== Proteins co-purifying with GFP-FREE1 versus GFP alone from starved Arabidopsis thaliana seedlings ==

FREE1 is a plant-specific component of the ESCRT machinery, which remodels membranes during endosomal sorting and, in this study, autophagosome closure. GFP-tagged FREE1 or free GFP was captured with GFP-Trap beads from extracts of five-day-old Arabidopsis seedlings under nutrient starvation, and the bound proteins were identified by mass spectrometry. Proteins recovered with GFP-FREE1 but not with GFP alone are candidate FREE1 interactors.

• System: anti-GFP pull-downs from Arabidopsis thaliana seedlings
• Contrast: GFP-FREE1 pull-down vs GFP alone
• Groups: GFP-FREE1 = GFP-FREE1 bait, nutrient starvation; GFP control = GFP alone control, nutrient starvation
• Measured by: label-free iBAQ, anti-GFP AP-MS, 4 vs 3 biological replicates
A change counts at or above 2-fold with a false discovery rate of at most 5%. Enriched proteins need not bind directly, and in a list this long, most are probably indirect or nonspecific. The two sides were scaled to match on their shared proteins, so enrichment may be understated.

Of 783 proteins compared, 182 were enriched.

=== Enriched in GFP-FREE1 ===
gene	accession	protein	fold_change
FREE1	Q9ASS2	Protein FREE1	920×

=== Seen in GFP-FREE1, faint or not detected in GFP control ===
symbol	protein_id	name	replicates_detected
PMDH2	Q9ZP05	Malate dehydrogenase 2, peroxisomal	4/4
At5g53330	AT5G53330	(thale cress) hypothetical protein	4/4
AT1G06460.1	AT1G06460.1	ALPHA-CRYSTALLIN DOMAIN 31.2, alpha-crystallin domain 32.1	4/4
ELC	Q9LHG8	Protein ELC	4/4
ELD1	Q9C9Z9	Glycosyltransferase-like KOBITO 1	4/4
VPS37-1	Q9SCP9	Vacuolar protein-sorting-associated protein 37 homolog 1	4/4
RER4	Q94CJ5	Protein RETICULATA-RELATED 4, chloroplastic	4/4
PDX11	O80448	Pyridoxal 5'-phosphate synthase subunit PDX1.1	4/4
RPS3AA	Q9CAV0	Small ribosomal subunit protein eS1z	4/4
RPS6B	P51430	Small ribosomal subunit protein eS6y	4/4
RPS2C/RPS2D	P49688	Small ribosomal subunit protein uS5x	4/4
At4g00780	AT4G00780	MATH domain-containing protein	4/4
VPS28-1	O65421	Vacuolar protein sorting-associated protein 28 homolog 1	4/4
BOU	Q93XM7	Mitochondrial carnitine/acylcarnitine carrier-like protein	4/4
BAG7	Q9LVA0	BAG family molecular chaperone regulator 7	4/4
CP31A	Q04836	31 kDa ribonucleoprotein, chloroplastic	4/4
GRF3	P42644	14-3-3-like protein GF14 psi	4/4
PIP2-7	P93004	Aquaporin PIP2-7	4/4
FER3	Q9LYN2	Ferritin-3, chloroplastic	4/4
rps2	P56797	Small ribosomal subunit protein uS2c	4/4
GRF10	P48347	14-3-3-like protein GF14 epsilon	4/4
RPE	Q9SAU2	Ribulose-5-phosphate-3-epimerase, chloroplastic	4/4
MENB	Q8GYN9	1,4-dihydroxy-2-naphthoyl-CoA synthase, peroxisomal	4/4
COP1	P43254	E3 ubiquitin-protein ligase COP1	4/4
PRS5	O64888	Ribose-phosphate pyrophosphokinase 5, chloroplastic	4/4
RPL18B	P42791	Large ribosomal subunit protein eL18y	4/4
BCA4	Q94CE4	Beta carbonic anhydrase 4	4/4
SEOA	Q93XX2	Protein SIEVE ELEMENT OCCLUSION A	4/4
VHA-E1	Q39258	V-type proton ATPase subunit E1	4/4
PDX13	Q8L940	Pyridoxal 5'-phosphate synthase subunit PDX1.3	4/4
GRF9	Q96299	14-3-3-like protein GF14 mu	4/4
VPS37-2	Q3EBL9	Vacuolar protein-sorting-associated protein 37 homolog 2	4/4
LON2	O64948	Lon protease homolog 2, peroxisomal	4/4
PP2A4/PP2A3	P48578	Serine/threonine-protein phosphatase PP2A-4 catalytic subunit	4/4
RPL8C	Q42064	Large ribosomal subunit protein uL2x	4/4
RPN12A	Q9SGW3	26S proteasome non-ATPase regulatory subunit 8 homolog A	4/4
GRF2	Q01525	14-3-3-like protein GF14 omega	4/4
ACLA-1/ACLA-3	Q9SGY2	ATP-citrate synthase alpha chain protein 1	4/4
GRF6	P48349	14-3-3-like protein G-BOX factor 14 lambda	4/4
PP2AA1	Q38845	Serine/threonine-protein phosphatase 2A 65 kDa regulatory subunit A alpha isoform	4/4
RPN5A/RPN5B	Q9FIB6	26S proteasome non-ATPase regulatory subunit 12 homolog A	4/4
PIP1-2	Q06611	Aquaporin PIP1-2	4/4
CLPR4	Q8LB10	ATP-dependent Clp protease proteolytic subunit-related protein 4, chloroplastic	4/4
At5g19510	Q9SCX3	Elongation factor 1-beta 2	4/4
RPS7B	Q9M885	Small ribosomal subunit protein eS7y	4/4
TIF3E1	Q9C5Z3	Eukaryotic translation initiation factor 3 subunit E	4/4
CLC2	O04209	Clathrin light chain 2	4/4
PBF1	P42742	Proteasome subunit beta type-1	4/4
GLP1	P94040	Germin-like protein subfamily 3 member 1	4/4
At2g20760/At3g51890	Q9SKU1	Clathrin light chain 1	4/4
KAB1	O23016	Probable voltage-gated potassium channel subunit beta	4/4
PAC1	O81148	Proteasome subunit alpha type-4-A	4/4
ACLB-1/ACLB-2	Q9C522	ATP-citrate synthase beta chain protein 1	4/4
At3g15290	AT3G15290	(thale cress) hypothetical protein	4/4
At1g07310	AT1G07310	Calcium-dependent lipid-binding (CaLB domain) family protein	4/4
GLX1	O65398	Lactoylglutathione lyase GLX1	4/4
TIF3F1	O04202	Eukaryotic translation initiation factor 3 subunit F	4/4
At5g26280	AT5G26280	AT5g26280/T19G15_130	4/4
NRS/ER	Q9LQ04	Bifunctional dTDP-4-dehydrorhamnose 3,5-epimerase/dTDP-4-dehydrorhamnose reductase	4/4
ATPC	Q96250	ATP synthase subunit gamma, mitochondrial	4/4
ACX2	O65201	Acyl-coenzyme A oxidase 2, peroxisomal	4/4
CYS6	Q8H0X6	Cysteine proteinase inhibitor 6	4/4
At2g10940	AT2G10940	At2g10940/F15K19.1	4/4
PIP2-1	P43286	Aquaporin PIP2-1	4/4
At3g21140	AT3G21140	Pyridoxamine 5'-phosphate oxidase family protein	4/4
AT5G17710.3	AT5G17710.3	embryo defective 1241, Chloroplast GrpE 1	4/4
PRS1	Q42581	Ribose-phosphate pyrophosphokinase 1, chloroplastic	4/4
CLPR1	Q9XJ35	ATP-dependent Clp protease proteolytic subunit-related protein 1, chloroplastic	4/4
At3g02200	AT3G02200	Eukaryotic translation initiation factor 3 subunit M	4/4
At3g12800	Q9LTV6	Peroxisomal 2,4-dienoyl-CoA reductase [(3E)-enoyl-CoA-producing]	4/4
CLPR3	Q8L770	ATP-dependent Clp protease proteolytic subunit-related protein 3, chloroplastic	4/4
TIF3K1	Q9SZA3	Eukaryotic translation initiation factor 3 subunit K	4/4
P23-1	Q8L7U4	Co-chaperone protein p23-1	4/4
ADT2	Q9SSE7	Arogenate dehydratase/prephenate dehydratase 2, chloroplastic	4/4
APT1	P31166	Adenine phosphoribosyltransferase 1, chloroplastic	4/4
IBR3	Q8RWZ3	Probable acyl-CoA dehydrogenase IBR3	4/4
GC6	B0F9L4	Golgin candidate 6	4/4
PAE2/PAE1	Q42134	Proteasome subunit alpha type-5-B	4/4
GGAT2	Q9S7E9	Glutamate--glyoxylate aminotransferase 2	4/4
GRF5	P42645	14-3-3-like protein GF14 upsilon	4/4
GRXS16	Q8H7F6	Bifunctional monothiol glutaredoxin-S16, chloroplastic	4/4
TPT	Q9ZSR7	Triose phosphate/phosphate translocator TPT, chloroplastic	4/4
At3g57890	AT3G57890	TBCC domain-containing protein 1	4/4
HSP70-15	F4HQD4	Heat shock 70 kDa protein 15	4/4
PAG1	O23715	Proteasome subunit alpha type-3	4/4
MLS	Q9LZC3	Malate synthase	4/4
SEOB	Q9SS87	Protein SIEVE ELEMENT OCCLUSION B	4/4
PLAT1	O65660	PLAT domain-containing protein 1	4/4
RPN9A	Q8RWF0	26S proteasome non-ATPase regulatory subunit 13 homolog A	4/4
At1g14710	AT1G14710	(thale cress) hypothetical protein	4/4
ACX3/ACX3.2	P0CZ23	Acyl-coenzyme A oxidase 3, peroxisomal	4/4
At5g35680	AT5G35680	Eukaryotic translation initiation factor 4C	4/4
PDH-E1 BETA	Q9C6Z3	Pyruvate dehydrogenase E1 component subunit beta-2, chloroplastic	4/4
DTC	Q9C5M0	Mitochondrial dicarboxylate/tricarboxylate transporter DTC	4/4
4CLL7	Q9M0X9	4-coumarate--CoA ligase-like 7	4/4
At3g22850	AT3G22850	(thale cress) hypothetical protein	4/4
MPK4	Q39024	Mitogen-activated protein kinase 4	4/4
GLYR1	Q9LSV0	Glyoxylate/succinic semialdehyde reductase 1	4/4
PSRP2	Q8VYM4	Small ribosomal subunit protein cS22	4/4
KIN11	P92958	SNF1-related protein kinase catalytic subunit alpha KIN11	4/4
SAR1B/SAR1A	Q01474	Small COPII coat GTPase SAR1B	4/4
At1g52360	Q9C827	Coatomer subunit beta'-2	4/4
At5g13850	Q6ICZ8	Nascent polypeptide-associated complex subunit alpha-like protein 3	4/4
At5g54750	AT5G54750	Trafficking protein particle complex subunit	4/4
At3g11930	AT3G11930	UspA domain-containing protein	4/4
At3g12130	Q9C7C3	Zinc finger CCCH domain-containing protein 36	4/4
APK1	Q43295	Adenylyl-sulfate kinase 1, chloroplastic	4/4
PHB3/PHB4	O04331	Prohibitin-3, mitochondrial	4/4
MKK5	Q8RXG3	Mitogen-activated protein kinase kinase 5	4/4
CDSP32	Q9SGS4	Thioredoxin-like protein CDSP32, chloroplastic	4/4
PAB4	O22173	Polyadenylate-binding protein 4	4/4
At1g01080	AT1G01080	RNA-binding (RRM/RBD/RNP motifs) family protein	4/4
FER4	Q9S756	Ferritin-4, chloroplastic	4/4
AAE5	Q9FFE6	Probable acyl-activating enzyme 5, peroxisomal	4/4
HOL1	Q0WP12	Thiocyanate methyltransferase 1	4/4
HEME2	O22886	Uroporphyrinogen decarboxylase 2, chloroplastic	4/4
THIC	O82392	Phosphomethylpyrimidine synthase, chloroplastic	4/4
PHOS32	Q8VYN9	Universal stress protein PHOS32	4/4
At5g43830	AT5G43830	DUF3700 domain-containing protein	4/4
CHLM	Q9SW18	Magnesium protoporphyrin IX methyltransferase, chloroplastic	4/4
At2g14110	AT2G14110	Haloacid dehalogenase-like hydrolase (HAD) superfamily protein	4/4
CML12	P25071	Calmodulin-like protein 12	4/4
MOD1	Q9SLA8	Enoyl-[acyl-carrier-protein] reductase [NADH], chloroplastic	4/4
PME3	O49006	Pectinesterase/pectinesterase inhibitor 3	4/4
SSU1	Q9ZW85	3-isopropylmalate dehydratase small subunit 1	4/4
RPI3	Q9S726	Probable ribose-5-phosphate isomerase 3, chloroplastic	4/4
DAPB1	O80574	4-hydroxy-tetrahydrodipicolinate reductase 1, chloroplastic	4/4
BCE2	Q9M7Z1	Lipoamide acyltransferase component of branched-chain alpha-keto acid dehydrogenase complex, mitochondrial	4/4
VHA-D	Q9XGM1	V-type proton ATPase subunit D	4/4
SPA4	Q94BM7	Protein SPA1-RELATED 4	4/4
SPA1	Q9SYX2	Protein SUPPRESSOR OF PHYA-105 1	4/4
UPP	Q9M336	Uracil phosphoribosyltransferase, chloroplastic	4/4
PAP6	Q9LW57	Plastid-lipid-associated protein 6, chloroplastic	4/4
SEC13B	O64740	Protein transport protein SEC13 homolog B	4/4
AT1G36390.2	AT1G36390.2	Chloroplast GrpE 2	4/4
FDH1	Q9S7E4	Formate dehydrogenase, chloroplastic/mitochondrial	4/4
GSTF7	Q9SRY5	Glutathione S-transferase F7	4/4
IPP2	Q42553	Isopentenyl-diphosphate Delta-isomerase II, chloroplastic	4/4
At1g32220	Q9FVR6	Uncharacterized protein At1g32220, chloroplastic	4/4
CSP1	O65639	Cold shock protein 1	4/4
SFGH	Q8LAS8	S-formylglutathione hydrolase	4/4
At2g31390	Q9SID0	Probable fructokinase-1	4/4
PP2AB1	Q38821	Serine/threonine protein phosphatase 2A 55 kDa regulatory subunit B alpha isoform	4/4
EMB1796	Q9M3A8	Pentatricopeptide repeat-containing protein At3g49240, mitochondrial	4/4
PBD1	O23714	Proteasome subunit beta type-2-A	4/4
SOX	Q9S850	Sulfite oxidase	4/4
PEX11D/PEX11E/PEX11C	O80845	Peroxisomal membrane protein 11D	4/4
SKP1A	Q39255	SKP1-like protein 1A	4/4
HAG3	Q93ZR1	Elongator complex protein 3	4/4
RD21C	Q9LT78	Probable cysteine protease RD21C	4/4
TTL	Q9LVM5	Uric acid degradation bifunctional protein TTL	4/4
ANN2	Q9XEE2	Annexin D2	4/4
KINB1	Q84VQ1	SNF1-related protein kinase regulatory subunit beta-1	4/4
CLPR2	Q9XJ36	ATP-dependent Clp protease proteolytic subunit-related protein 2, chloroplastic	4/4
AT3G23700.1	AT3G23700.1	S1 RNA-binding ribosomal protein 1	4/4
AT1G18660	AT1G18660	IAN9-ASSOCIATED PROTEIN1	4/4
NAGK	Q9SCL7	Acetylglutamate kinase, chloroplastic	4/4
RPS3B	Q9M339	Small ribosomal subunit protein uS3y	4/4
At2g27680	AT2G27680	At2g27680/F15K20.22	4/4
CDKA-1	P24100	Cyclin-dependent kinase A-1	4/4
CSP4	Q38896	Cold shock domain-containing protein 4	4/4
MKK2	Q9S7U9	Mitogen-activated protein kinase kinase 2	4/4
DHAR1	Q9FWR4	Glutathione S-transferase DHAR1, mitochondrial	4/4
AT5G35430.1	AT5G35430.1		4/4
At2g33410	AT2G33410	RNA-binding glycine-rich protein D2	4/4
At5g67630	AT5G67630	Reptin, RVB2, RuvBL2, Tip49b	4/4
CSP3	Q94C69	Cold shock domain-containing protein 3	4/4
AT3G11400	AT3G11400	eukaryotic translation initiation factor 3G1	4/4
At1g52730	AT1G52730	Serine-threonine kinase receptor-associated protein	4/4
CSE	Q9C942	Caffeoylshikimate esterase	4/4
RABA1B	Q39222	Ras-related protein RABA1b	4/4
PURA1	Q9SKZ1	Transcription factor Pur-alpha 1	4/4
BETAB-AD/BETAC-AD	Q9SUS3	Beta-adaptin-like protein B	4/4
UCR1-1/UCR1-2	Q94JS0	Cytochrome b-c1 complex subunit Rieske-1, mitochondrial	4/4
GLYK	Q944I4	D-glycerate 3-kinase, chloroplastic	4/4
ICL	P28297	Isocitrate lyase	4/4
ICDH	Q9SLK0	Peroxisomal isocitrate dehydrogenase [NADP]	4/4
PP2AA3	Q38951	Serine/threonine-protein phosphatase 2A 65 kDa regulatory subunit A gamma isoform	4/4
UGT88A1	Q9LK73	UDP-glycosyltransferase 88A1	4/4
NIA1	P11832	Nitrate reductase [NADH] 1	4/4
FSD2	Q9LU64	Superoxide dismutase [Fe] 2, chloroplastic	4/4

The ESCRT-I subunits ELC (the plant VPS23 homolog) and VPS37-1 co-purify with the bait, in line with FREE1's known partnership with ESCRT-I. The GFP-FREE1 pull-downs recovered much more protein overall than the GFP controls, so ribosomal and chloroplast proteins seen only with the bait are more likely nonspecific background than true partners.